**Felis catus Sorcin (SRI)**

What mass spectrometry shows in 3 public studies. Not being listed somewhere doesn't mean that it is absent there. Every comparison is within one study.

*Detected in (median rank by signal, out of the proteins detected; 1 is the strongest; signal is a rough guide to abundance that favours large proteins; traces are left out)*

- connective tissue | rank 530 of 1800 (1 study)
- blood serum | rank 750 of 1600 (1 study)
- oocytes | rank 1200 of 3200 (1 study)
- skeletal muscle | rank 1200 of 2100 (1 study)